# tadA (tRNA-specific adenosine deaminase), Pseudomonas aeruginosa

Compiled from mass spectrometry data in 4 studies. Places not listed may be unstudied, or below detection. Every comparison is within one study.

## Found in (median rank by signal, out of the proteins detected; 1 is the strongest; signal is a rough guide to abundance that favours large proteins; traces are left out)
* cultured cells (Pseudomonas aeruginosa with Pseudomonas phage WCHPA-P1); no. 1200 of 3400 (1 study)
* cultured cells (Pseudomonas aeruginosa with Pseudomonas phage phiKZ); no. 2000 of 3300 (1 study)
* cultured cells; no. 2300 of 3900 (3 studies, 1900 to 2300)